DPEP1 Dipeptidase 1, Sus scrofa

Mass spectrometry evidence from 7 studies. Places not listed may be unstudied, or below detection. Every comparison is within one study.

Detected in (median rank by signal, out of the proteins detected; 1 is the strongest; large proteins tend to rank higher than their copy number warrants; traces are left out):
- kidney	no. 140 of 3300 (1 study)
- feces (microbial community with Sus scrofa domesticus)	no. 51 of 160 (1 study)
- glomerulus	no. 200 of 1400 (1 study)
- ileal contents	no. 90 of 270 (1 study)
- proximal colon	no. 350 of 3500 (1 study)
- pancreas	no. 600 of 6500 (2 studies, 200 to 1000)
- jejunum	no. 600 of 3500 (1 study)
- ileum	no. 1100 of 3300 (1 study)
- cecum	no. 1900 of 3500 (1 study)
- distal colon	no. 2000 of 3200 (1 study)